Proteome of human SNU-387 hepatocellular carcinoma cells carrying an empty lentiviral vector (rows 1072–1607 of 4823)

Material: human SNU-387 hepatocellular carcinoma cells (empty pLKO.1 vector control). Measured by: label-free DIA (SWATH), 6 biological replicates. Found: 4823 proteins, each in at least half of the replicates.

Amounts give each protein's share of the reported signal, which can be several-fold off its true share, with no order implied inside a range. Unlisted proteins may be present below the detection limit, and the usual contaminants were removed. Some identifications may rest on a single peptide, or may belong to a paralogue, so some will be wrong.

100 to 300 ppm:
gene	name
AAK1	AP2-associated protein kinase 1
ABCC1	Multidrug resistance-associated protein 1
ABCE1	ATP-binding cassette sub-family E member 1
ABCF1	ATP-binding cassette sub-family F member 1
ABCF3	ATP-binding cassette sub-family F member 3
ABI2	Abl interactor 2
ACACA	Acetyl-CoA carboxylase 1
ACAD9	Complex I assembly factor ACAD9, mitochondrial
ACAT2	Acetyl-CoA acetyltransferase, cytosolic
ACBD5	Acyl-CoA-binding domain-containing protein 5
ACIN1	Apoptotic chromatin condensation inducer in the nucleus
ACOT9	Acyl-coenzyme A thioesterase 9, mitochondrial
ACP1	Low molecular weight phosphotyrosine protein phosphatase
ACSL1	Long-chain-fatty-acid--CoA ligase 1
ACSL3	Fatty acid CoA ligase Acsl3
ACTL6A	Actin-like protein 6A
ACTL6B/ACTL6A	Actin-like protein 6B
ACTR1B	Beta-centractin
ADAM10	Disintegrin and metalloproteinase domain-containing protein 10
ADAM17	Disintegrin and metalloproteinase domain-containing protein 17
ADH5	Alcohol dehydrogenase class-3
AGL	Glycogen debranching enzyme
AGPS	Alkyldihydroxyacetonephosphate synthase, peroxisomal
AHNAK2	Protein AHNAK2
AIMP1	Aminoacyl tRNA synthase complex-interacting multifunctional protein 1
AK1	Adenylate kinase isoenzyme 1
ALDH18A1	Delta-1-pyrroline-5-carboxylate synthase
ALYREF	THO complex subunit 4
ANKS1A	Ankyrin repeat and SAM domain-containing protein 1A
ANP32A/ANP32B	Acidic leucine-rich nuclear phosphoprotein 32 family member A
ANTXR2	Anthrax toxin receptor 2
ANXA4	Annexin A4
AP1B1	AP-1 complex subunit beta-1
AP3M2	AP-3 complex subunit mu-2
AP4M1	AP-4 complex subunit mu-1
AQP1	Aquaporin-1
ARFGAP1	ADP-ribosylation factor GTPase-activating protein 1
ARFGAP2	ADP-ribosylation factor GTPase-activating protein 2
ARFIP1	Arfaptin-1
ARHGAP35	Rho GTPase-activating protein 35
ARL6IP5	PRA1 family protein 3
ASCC1	Activating signal cointegrator 1 complex subunit 1
ASCC3	Activating signal cointegrator 1 complex subunit 3
ASPH	Aspartyl/asparaginyl beta-hydroxylase
ASS1	Argininosuccinate synthase
ATAD3A	ATPase family AAA domain-containing protein 3A
ATG3	Ubiquitin-like-conjugating enzyme ATG3
ATOX1	Copper transport protein ATOX1
ATP1B3	Sodium/potassium-transporting ATPase subunit beta-3
ATP5F1D	ATP synthase F(1) complex subunit delta, mitochondrial
ATP6V1E1	V-type proton ATPase subunit E 1
AUP1	Lipid droplet-regulating VLDL assembly factor AUP1
B2M	Beta-2-microglobulin
BAG2	BAG family molecular chaperone regulator 2
BAIAP2	BAR/IMD domain-containing adapter protein 2
BCAP31	B-cell receptor-associated protein 31
BCAT2	Branched-chain-amino-acid aminotransferase, mitochondrial
BCL7C	B-cell CLL/lymphoma 7 protein family member C
BICD2	Protein bicaudal D homolog 2
BIN1	Myc box-dependent-interacting protein 1
BLVRA	Biliverdin reductase A
BLVRB	Flavin reductase (NADPH)
BNIP1	Vesicle transport protein SEC20
BTF3	Transcription factor BTF3
BUB3	Mitotic checkpoint protein BUB3
BZW2	eIF5-mimic protein 1
C3	Complement C3
CAPG	Macrophage-capping protein
CAPNS1	Calpain small subunit 1
CAPRIN1	Caprin-1
CASP8	Caspase-8
CBX3	Chromobox protein homolog 3
CBX5	Chromobox protein homolog 5
CCDC124	Coiled-coil domain-containing protein 124
CCDC134	Coiled-coil domain-containing protein 134
CCDC47	PAT complex subunit CCDC47
CCDC6	Coiled-coil domain-containing protein 6
CD151	CD151 antigen
CD9	CD9 antigen
CDC37	Hsp90 co-chaperone Cdc37
CDC42BPB	Serine/threonine-protein kinase MRCK beta
CDC42EP1	Cdc42 effector protein 1
CDH2	Cadherin-2
CDK6	Cyclin-dependent kinase 6
CEMIP2	Cell surface hyaluronidase CEMIP2
CGGBP1	CGG triplet repeat-binding protein 1
CHAMP1	Chromosome alignment-maintaining phosphoprotein 1
CHI3L1	Chitinase-3-like protein 1
CHMP2B	Charged multivesicular body protein 2b
CHMP4A	Charged multivesicular body protein 4a
CIAPIN1	Anamorsin
CLASP2/CLASP1	CLIP-associating protein 2
CLIP1	CAP-Gly domain-containing linker protein 1
CLUH	Clustered mitochondria protein homolog
CNOT3	CCR4-NOT transcription complex subunit 3
COL5A1	Collagen alpha-1(V) chain
COLGALT1	Procollagen galactosyltransferase 1
COPB2	Coatomer subunit beta'
COPS7B	COP9 signalosome complex subunit 7b
CPSF6	Cleavage and polyadenylation specificity factor subunit 6
CRKL	Crk-like protein
CRTAP	Cartilage-associated protein
CTBP1	C-terminal-binding protein 1
CYBRD1	Plasma membrane ascorbate-dependent reductase CYBRD1
CYC1	Cytochrome c1, heme protein, mitochondrial
CYCS	Cytochrome c
DAD1	Dolichyl-diphosphooligosaccharide--protein glycosyltransferase subunit DAD1
DARS2	Aspartate--tRNA ligase, mitochondrial
DCTN1	Dynactin subunit 1
DDT	D-dopachrome decarboxylase
DDX47	Probable ATP-dependent RNA helicase DDX47
DDX50/DDX21	ATP-dependent RNA helicase DDX50
DDX6	Probable ATP-dependent RNA helicase DDX6
DHPS	Deoxyhypusine synthase
DHX15	ATP-dependent RNA helicase DHX15
DHX36	ATP-dependent DNA/RNA helicase DHX36
DLST	Dihydrolipoyllysine-residue succinyltransferase component of 2-oxoglutarate dehydrogenase complex, mitochondrial
DNAJA1	DnaJ homolog subfamily A member 1
DNAJC10	DnaJ homolog subfamily C member 10
DNAJC19	Mitochondrial import inner membrane translocase subunit TIM14
DNAJC7	DnaJ homolog subfamily C member 7
DNAJC8	DnaJ homolog subfamily C member 8
DPP4	Dipeptidyl peptidase 4
DPYD	Dihydropyrimidine dehydrogenase [NADP(+)]
DTYMK	Thymidylate kinase
DYNC1I2	Cytoplasmic dynein 1 intermediate chain 2
DYNLL1/DYNLL2	Dynein light chain 1, cytoplasmic
DYNLRB1	Dynein light chain roadblock-type 1
DYSF	Dysferlin
ECHDC1	Ethylmalonyl-CoA decarboxylase
ECI2	Enoyl-CoA delta isomerase 2
ECPAS	Proteasome adapter and scaffold protein ECM29
EFHD2	EF-hand domain-containing protein D2
EHBP1L1	EH domain-binding protein 1-like protein 1
EHD1	EH domain-containing protein 1
EHD2	EH domain-containing protein 2
EIF2AK4	eIF-2-alpha kinase GCN2
EIF2B1	Translation initiation factor eIF2B subunit alpha
EIF2B3	Translation initiation factor eIF2B subunit gamma
EIF2B5	Translation initiation factor eIF2B subunit epsilon
EIF2S2	Eukaryotic translation initiation factor 2 subunit 2
EIF3A	Eukaryotic translation initiation factor 3 subunit A
EIF3E	Eukaryotic translation initiation factor 3 subunit E
EIF3F	Eukaryotic translation initiation factor 3 subunit F
EIF3H	Eukaryotic translation initiation factor 3 subunit H
EIF3L	Eukaryotic translation initiation factor 3 subunit L
EIF4B	Eukaryotic translation initiation factor 4B
EIF4E	Eukaryotic translation initiation factor 4E
EIF5	Eukaryotic translation initiation factor 5
ELAVL1	ELAV-like protein 1
EMC4	ER membrane protein complex subunit 4
EMG1	Ribosomal RNA small subunit methyltransferase NEP1
EPDR1	Mammalian ependymin-related protein 1
ERAP1	Endoplasmic reticulum aminopeptidase 1
ERBIN	Erbin
ERLIN1/ERLIN2	Erlin-1
ERLIN2	Erlin-2
ERP44	Endoplasmic reticulum resident protein 44
ESD	S-formylglutathione hydrolase
ETFA	Electron transfer flavoprotein subunit alpha, mitochondrial
ETFB	Electron transfer flavoprotein subunit beta
EWSR1	RNA-binding protein EWS
F3	Tissue factor
FAH	Fumarylacetoacetase
FAM50A	Protein FAM50A
FDPS	Farnesyl pyrophosphate synthase
FKBP15	FK506-binding protein 15
FKBP2	Peptidyl-prolyl cis-trans isomerase FKBP2
FKBP9	Peptidyl-prolyl cis-trans isomerase FKBP9
FLOT1	Flotillin-1
FLOT2	Flotillin-2
FMNL1	Formin-like protein 1
FNDC3B	Fibronectin type III domain-containing protein 3B
FUNDC2	FUN14 domain-containing protein 2
FXR1/FXR2	RNA-binding protein FXR1
GALNT2	Polypeptide N-acetylgalactosaminyltransferase 2
GCLM	Glutamate--cysteine ligase regulatory subunit
GFPT1	Glutamine--fructose-6-phosphate aminotransferase [isomerizing] 1
GFPT2	Glutamine--fructose-6-phosphate aminotransferase [isomerizing] 2
GLRX3	Glutaredoxin-3
GLUD1	Glutamate dehydrogenase 1, mitochondrial
GMPS	GMP synthase [glutamine-hydrolyzing]
GNAS	Guanine nucleotide-binding protein G(s) subunit alpha isoforms short
GNE	Bifunctional UDP-N-acetylglucosamine 2-epimerase/N-acetylmannosamine kinase
GPC1	Glypican-1
GPKOW	G-patch domain and KOW motifs-containing protein
GRB2	Growth factor receptor-bound protein 2
GRHPR	Glyoxylate reductase/hydroxypyruvate reductase
GRWD1	Glutamate-rich WD repeat-containing protein 1
GSPT1/GSPT2	Eukaryotic peptide chain release factor GTP-binding subunit ERF3A
GSS	Glutathione synthetase
GSTK1	Glutathione S-transferase kappa 1
GTF2F1	General transcription factor IIF subunit 1
GTF2F2	General transcription factor IIF subunit 2
GTF3C3	General transcription factor 3C polypeptide 3
H2AC11/H2AC7/H2AC20/…	Histone H2A type 1
HACD3	Very-long-chain (3R)-3-hydroxyacyl-CoA dehydratase 3
HAGH	Hydroxyacylglutathione hydrolase, mitochondrial
HDAC1/HDAC2	Histone deacetylase 1
HDHD5	Haloacid dehalogenase-like hydrolase domain-containing 5
HEBP1	Heme-binding protein 1
HGS	Hepatocyte growth factor-regulated tyrosine kinase substrate
HIF1AN	Hypoxia-inducible factor 1-alpha inhibitor
HMGB2	High mobility group protein B2
HMGCS2	Hydroxymethylglutaryl-CoA synthase, mitochondrial
HMGN2	Non-histone chromosomal protein HMG-17
HMOX1	Heme oxygenase 1
HNRNPDL	Heterogeneous nuclear ribonucleoprotein D-like
HNRNPUL2	Heterogeneous nuclear ribonucleoprotein U-like protein 2
HOOK3	Protein Hook homolog 3
HP1BP3	Heterochromatin protein 1-binding protein 3
HPCAL1	Hippocalcin-like protein 1
HSD17B4	Peroxisomal multifunctional enzyme type 2
HTATIP2	Protein HTATIP2
HYOU1	Hypoxia up-regulated protein 1
IARS2	Isoleucine--tRNA ligase, mitochondrial
IFT25	Intraflagellar transport protein 25 homolog
IFTAP	Intraflagellar transport-associated protein
IGF2BP1	Insulin-like growth factor 2 mRNA-binding protein 1
IMMT	MICOS complex subunit MIC60
IMPDH2	Inosine-5'-monophosphate dehydrogenase 2
IPO4	Importin-4
IRF2BP2	Interferon regulatory factor 2-binding protein 2
IRGQ	Immunity-related GTPase family Q protein
ISOC1	Isochorismatase domain-containing protein 1
ITCH	E3 ubiquitin-protein ligase Itchy homolog
ITGA11	Integrin alpha-11
ITGA3	Integrin alpha-3
ITGA5	Integrin alpha-5
ITPA	Inosine triphosphate pyrophosphatase
ITPR2	Inositol 1,4,5-trisphosphate-gated calcium channel ITPR2
JPT2	Jupiter microtubule associated homolog 2
KANK2	KN motif and ankyrin repeat domain-containing protein 2
KARS1	Lysine--tRNA ligase
KCTD12	BTB/POZ domain-containing protein KCTD12
KDM3B	Lysine-specific demethylase 3B
KHDRBS1	KH domain-containing, RNA-binding, signal transduction-associated protein 1
KIF11	Kinesin-like protein KIF11
KIF13B	Kinesin-like protein KIF13B
KIF3A	Kinesin-like protein KIF3A
KLC2	Kinesin light chain 2
KPNA2	Importin subunit alpha-1
KYNU	Kynureninase
LBR	Delta(14)-sterol reductase LBR
LEMD2	LEM domain-containing protein 2
LIMA1	LIM domain and actin-binding protein 1
LIMS1	LIM and senescent cell antigen-like-containing domain protein 1
LIN7C	Protein lin-7 homolog C
LMAN2L	VIP36-like protein
LMCD1	LIM and cysteine-rich domains protein 1
LRRC57	Leucine-rich repeat-containing protein 57
LSS	Lanosterol synthase
LTV1	Protein LTV1 homolog
LUC7L3	Luc7-like protein 3
LUZP1	Leucine zipper protein 1
LYN	Tyrosine-protein kinase Lyn
MAGT1	Dolichyl-diphosphooligosaccharide--protein glycosyltransferase subunit MAGT1
MANF	Mesencephalic astrocyte-derived neurotrophic factor
MAP2K2	Dual specificity mitogen-activated protein kinase kinase 2
MAP3K4	Mitogen-activated protein kinase kinase kinase 4
MAP4K4/MINK1	Mitogen-activated protein kinase kinase kinase kinase 4
MAPK14	Mitogen-activated protein kinase 14
MAPRE1	Microtubule-associated protein RP/EB family member 1
MCAM	Cell surface glycoprotein MUC18
MCM7	DNA replication licensing factor MCM7
MCMBP	Mini-chromosome maintenance complex-binding protein
ME2	NAD-dependent malic enzyme, mitochondrial
MESD	LRP chaperone MESD
MFGE8	Lactadherin
MICAL1	[F-actin]-monooxygenase MICAL1
MME	Neprilysin
MMP14	Matrix metalloproteinase-14
MMS19	MMS19 nucleotide excision repair protein homolog
MRC2	C-type mannose receptor 2
MRPL18	Large ribosomal subunit protein uL18m
MSTO1	Protein misato homolog 1
MT-CO2	Cytochrome c oxidase subunit 2
MT2A	Metallothionein-2
MTHFD1L	Monofunctional C1-tetrahydrofolate synthase, mitochondrial
MYDGF	Myeloid-derived growth factor
MYLK	Myosin light chain kinase, smooth muscle
MYO1C	Unconventional myosin-Ic
MYO5A	Unconventional myosin-Va
NAPA	Alpha-soluble NSF attachment protein
NARS1	Asparagine--tRNA ligase, cytoplasmic
NASP	Nuclear autoantigenic sperm protein
NAV2	Neuron navigator 2
NCAPG	Condensin complex subunit 3
NCBP1	Nuclear cap-binding protein subunit 1
NCBP3	Nuclear cap-binding protein subunit 3
NCOA7	Nuclear receptor coactivator 7
NDRG1	Protein NDRG1
NDUFB10	NADH dehydrogenase [ubiquinone] 1 beta subcomplex subunit 10
NDUFB5	NADH dehydrogenase [ubiquinone] 1 beta subcomplex subunit 5, mitochondrial
NDUFS1	NADH-ubiquinone oxidoreductase 75 kDa subunit, mitochondrial
NDUFS3	NADH dehydrogenase [ubiquinone] iron-sulfur protein 3, mitochondrial
NEK9	Serine/threonine-protein kinase Nek9
NELFCD	Negative elongation factor C/D
NEMF	Ribosome quality control complex subunit NEMF
NENF	Neudesin
NHERF2	Na(+)/H(+) exchange regulatory cofactor NHE-RF2
NLE1	Notchless protein homolog 1
NMT1	Glycylpeptide N-tetradecanoyltransferase 1
NOLC1	Nucleolar and coiled-body phosphoprotein 1
NOMO3/NOMO2	BOS complex subunit NOMO3
NOP16	Nucleolar protein 16
NOTCH2	Neurogenic locus notch homolog protein 2
NPLOC4	Nuclear protein localization protein 4 homolog
NSDHL	Sterol-4-alpha-carboxylate 3-dehydrogenase, decarboxylating
NSFL1C	NSFL1 cofactor p47
NSUN2	RNA cytosine C(5)-methyltransferase NSUN2
NT5DC2	5'-nucleotidase domain-containing protein 2
NT5E	5'-nucleotidase
NUBP1	Cytosolic Fe-S cluster assembly factor NUBP1
NUDCD1	NudC domain-containing protein 1
NUDT16	U8 snoRNA-decapping enzyme
NUDT21	Cleavage and polyadenylation specificity factor subunit 5
NUMBL	Numb-like protein
NUP160	Nuclear pore complex protein Nup160
NUP50	Nuclear pore complex protein Nup50
OAT	Ornithine aminotransferase, mitochondrial
OSBP	Oxysterol-binding protein 1
PABPC4	Polyadenylate-binding protein 4
PACS1	Phosphofurin acidic cluster sorting protein 1
PAFAH1B1	Platelet-activating factor acetylhydrolase IB subunit beta
PAFAH1B3	Platelet-activating factor acetylhydrolase IB subunit alpha1
PAK2	Serine/threonine-protein kinase PAK 2
PAPSS2	Bifunctional 3'-phosphoadenosine 5'-phosphosulfate synthase 2
PARP1	Poly [ADP-ribose] polymerase 1
PCCA	Propionyl-CoA carboxylase alpha chain, mitochondrial
PCM1	Pericentriolar material 1 protein
PCYOX1	Prenylcysteine oxidase 1
PDAP1	28 kDa heat- and acid-stable phosphoprotein
PDCD11	Protein RRP5 homolog
PDHA1	Pyruvate dehydrogenase E1 component subunit alpha, somatic form, mitochondrial
PDP1	[Pyruvate dehydrogenase [acetyl-transferring]]-phosphatase 1, mitochondrial
PDS5B	Sister chromatid cohesion protein PDS5 homolog B
PDXK	Pyridoxal kinase
PDXP	Chronophin
PGM3	Phosphoacetylglucosamine mutase
PGRMC2	Membrane-associated progesterone receptor component 2
PIGS	GPI-anchor transamidase component PIGS
PIK3CG	Phosphatidylinositol 4,5-bisphosphate 3-kinase catalytic subunit gamma isoform
PIR	Pirin
PITRM1	Presequence protease, mitochondrial
PKN2	Serine/threonine-protein kinase N2
PLP2	Proteolipid protein 2
PLXNA1	Plexin-A1
PNKP	Bifunctional polynucleotide phosphatase/kinase
POLD3	DNA polymerase delta subunit 3
POR	NADPH--cytochrome P450 reductase
POTEF/POTEJ	POTE ankyrin domain family member F
PPFIA1	Liprin-alpha-1
PPIC	Peptidyl-prolyl cis-trans isomerase C
PPID	Peptidyl-prolyl cis-trans isomerase D
PPL	Periplakin
PPP1CA	Serine/threonine-protein phosphatase PP1-alpha catalytic subunit
PPP1R13L	RelA-associated inhibitor
PPP1R9B	Neurabin-2
PPP2R5A	Serine/threonine-protein phosphatase 2A 56 kDa regulatory subunit alpha isoform
PPP4C	Serine/threonine-protein phosphatase 4 catalytic subunit
PRKAG1/PRKAG2	5'-AMP-activated protein kinase subunit gamma-1
PRKDC	DNA-dependent protein kinase catalytic subunit
PRPF4	U4/U6 small nuclear ribonucleoprotein Prp4
PRPF40A	Pre-mRNA-processing factor 40 homolog A
PRPF6	Pre-mRNA-processing factor 6
PRPSAP2	Phosphoribosyl pyrophosphate synthase-associated protein 2
PRR11	Proline-rich protein 11
PSMB6	Proteasome subunit beta type-6
PSMB7	Proteasome subunit beta type-7
PSMC3	26S proteasome regulatory subunit 6A
PSMC4/PSMC1/PSMC5	26S proteasome regulatory subunit 6B
PSMC6	26S proteasome regulatory subunit 10B
PSMD1	26S proteasome non-ATPase regulatory subunit 1
PSMD12	26S proteasome non-ATPase regulatory subunit 12
PSMD14	26S proteasome non-ATPase regulatory subunit 14
PSMD3	26S proteasome non-ATPase regulatory subunit 3
PSMD4	26S proteasome non-ATPase regulatory subunit 4
PSMD7	26S proteasome non-ATPase regulatory subunit 7
PSMG1	Proteasome assembly chaperone 1
PSMG2	Proteasome assembly chaperone 2
PTBP3/PTBP1	Polypyrimidine tract-binding protein 3
PTGR1	Prostaglandin reductase 1
PTMA	Prothymosin alpha
PTPN14	Tyrosine-protein phosphatase non-receptor type 14
PTPN23	Tyrosine-protein phosphatase non-receptor type 23
PUF60	Poly(U)-binding-splicing factor PUF60
PUM1	Pumilio homolog 1
PXK	PX domain-containing protein kinase-like protein
QSOX1	Sulfhydryl oxidase 1
RAB21	Ras-related protein Rab-21
RAB31	Ras-related protein Rab-31
RAB35	Ras-related protein Rab-35
RAB4A	Ras-related protein Rab-4A
RABGEF1	Rab5 GDP/GTP exchange factor
RAI14	Ankycorbin
RANBP1	Ran-specific GTPase-activating protein
RANBP3	Ran-binding protein 3
RAP1GDS1	Rap1 GTPase-GDP dissociation stimulator 1
RCC2	Protein RCC2
RDX	Radixin
RECQL	ATP-dependent DNA helicase Q1
RER1	Protein RER1
RFC4	Replication factor C subunit 4
RHEB	GTP-binding protein Rheb
RIDA	2-iminobutanoate/2-iminopropanoate deaminase
RNF40	E3 ubiquitin-protein ligase BRE1B
ROCK1	Rho-associated protein kinase 1
RP2	Protein XRP2
RPAP3	RNA polymerase II-associated protein 3
RPL17	Large ribosomal subunit protein uL22
RPL18A	Large ribosomal subunit protein eL20
RPL26	Large ribosomal subunit protein uL24
RPL30	Large ribosomal subunit protein eL30
RPL35	Large ribosomal subunit protein uL29
RPS20	Small ribosomal subunit protein uS10
RPS23	Small ribosomal subunit protein uS12
RPS9	Small ribosomal subunit protein uS4
RRM2	Ribonucleoside-diphosphate reductase subunit M2
S100A13	Protein S100-A13
S100A6	Protein S100-A6
SAE1	SUMO-activating enzyme subunit 1
SARS1	Serine--tRNA ligase, cytoplasmic
SBDS	Ribosome maturation protein SBDS
SCCPDH	Saccharopine dehydrogenase-like oxidoreductase
SCP2	Sterol carrier protein 2
SCRIB	Protein scribble homolog
SDF4	45 kDa calcium-binding protein
SEC23IP	SEC23-interacting protein
SEC24C	Protein transport protein Sec24C
SERPINB1	Leukocyte elastase inhibitor
SERPINB9	Serpin B9
SERPINE2	Glia-derived nexin
SFXN1	Sideroflexin-1
SH3BP4	SH3 domain-binding protein 4
SKIC8	Superkiller complex protein 8
SLC12A4	Solute carrier family 12 member 4
SLC25A1	Tricarboxylate transport protein, mitochondrial
SLC25A12	Electrogenic aspartate/glutamate antiporter SLC25A12, mitochondrial
SLC25A6	ADP/ATP translocase 3
SMARCA2/SMARCA4	SWI/SNF-related matrix-associated actin-dependent regulator of chromatin subfamily A member 2
SMCHD1	Structural maintenance of chromosomes flexible hinge domain-containing protein 1
SNAP23	Synaptosomal-associated protein 23
SNRNP40	U5 small nuclear ribonucleoprotein 40 kDa protein
SNRPD1	Small nuclear ribonucleoprotein Sm D1
SNRPF	Small nuclear ribonucleoprotein F
SNX3	Sorting nexin-3
SOD2	Superoxide dismutase [Mn], mitochondrial
SPAG9	C-Jun-amino-terminal kinase-interacting protein 4
SPCS3	Signal peptidase complex subunit 3
SPECC1L	Cytospin-A
SRM	Spermidine synthase
SRP14	Signal recognition particle 14 kDa protein
SRP54	Signal recognition particle subunit SRP54
SRPRB	Signal recognition particle receptor subunit beta
SRSF11	Serine/arginine-rich splicing factor 11
SRSF9	Serine/arginine-rich splicing factor 9
STAM2	Signal transducing adapter molecule 2
STAT3	Signal transducer and activator of transcription 3
STK25/STK26	Serine/threonine-protein kinase 25
STRAP	Serine-threonine kinase receptor-associated protein
STRIP1	Striatin-interacting protein 1
STT3B	Dolichyl-diphosphooligosaccharide--protein glycosyltransferase subunit STT3B
SUCLG2	Succinate--CoA ligase [GDP-forming] subunit beta, mitochondrial
SUGT1	Protein SGT1 homolog
SUPT16H	FACT complex subunit SPT16
TAB1	TGF-beta-activated kinase 1 and MAP3K7-binding protein 1
TANC1	Protein TANC1
TAP2	Antigen peptide transporter 2
TAX1BP3	Tax1-binding protein 3
TBC1D23	TBC1 domain family member 23
TBL1XR1	F-box-like/WD repeat-containing protein TBL1XR1
TBL3	Transducin beta-like protein 3
TCEA1	Transcription elongation factor A protein 1
TEX29	Testis-expressed protein 29
THOC1	THO complex subunit 1
THOC2	THO complex subunit 2
THOC6	THO complex subunit 6
THOP1	Thimet oligopeptidase
TIMM50	Mitochondrial import inner membrane translocase subunit TIM50
TIPRL	TIP41-like protein
TMOD3	Tropomodulin-3
TNPO1	Transportin-1
TOMM40	Mitochondrial import receptor subunit TOM40 homolog
TOP1	DNA topoisomerase 1
TP53BP1	TP53-binding protein 1
TP53BP2	Apoptosis-stimulating of p53 protein 2
TPM1	Tropomyosin alpha-1 chain
TPX2	Targeting protein for Xklp2
TRA2B	Transformer-2 protein homolog beta
TRABD	TraB domain-containing protein
TRIM25	E3 ubiquitin/ISG15 ligase TRIM25
TRIM33	E3 ubiquitin-protein ligase TRIM33
TRIP10	Cdc42-interacting protein 4
TRIP13	Pachytene checkpoint protein 2 homolog
TSFM	Elongation factor Ts, mitochondrial
TSN	Translin
TTC4	Tetratricopeptide repeat protein 4
TWF1	Twinfilin-1
U2SURP	U2 snRNP-associated SURP motif-containing protein
UAP1	UDP-N-acetylhexosamine pyrophosphorylase
UBA2	SUMO-activating enzyme subunit 2
UBE2A	Ubiquitin-conjugating enzyme E2 A
UBE2D1/UBE2D4	Ubiquitin-conjugating enzyme E2 D1
UBE2H	Ubiquitin-conjugating enzyme E2 H
UBE2V2	Ubiquitin-conjugating enzyme E2 variant 2
UBFD1	Ubiquitin domain-containing protein UBFD1
UBQLN1	Ubiquilin-1
UBTF	Nucleolar transcription factor 1
UNC45A	Protein unc-45 homolog A
UQCRC1	Cytochrome b-c1 complex subunit 1, mitochondrial
UQCRFS1	Cytochrome b-c1 complex subunit Rieske, mitochondrial
UROD	Uroporphyrinogen decarboxylase
USP24	Ubiquitin carboxyl-terminal hydrolase 24
USP47	Ubiquitin carboxyl-terminal hydrolase 47
USP9X	Ubiquitin carboxyl-terminal hydrolase 9X
UTP4	U3 small nucleolar RNA-associated protein 4 homolog
VAC14	Protein VAC14 homolog
VANGL1	Vang-like protein 1
VAPA	Vesicle-associated membrane protein-associated protein A
VAT1	Synaptic vesicle membrane protein VAT-1 homolog
VPS35	Vacuolar protein sorting-associated protein 35
VPS35L	VPS35 endosomal protein-sorting factor-like
VPS51	Vacuolar protein sorting-associated protein 51 homolog
WBP2	WW domain-binding protein 2
WDHD1	WD repeat and HMG-box DNA-binding protein 1
XPO1	Exportin-1
XPO5	Exportin-5
YTHDC2	3'-5' RNA helicase YTHDC2
YTHDF2	YTH domain-containing family protein 2
YTHDF3/YTHDF1/YTHDF2	YTH domain-containing family protein 3
ZC3H14	Zinc finger CCCH domain-containing protein 14
ZC3HAV1	Zinc finger CCCH-type antiviral protein 1
ZDHHC20	Palmitoyltransferase ZDHHC20
ZNF687	Zinc finger protein 687
ZYX	Zyxin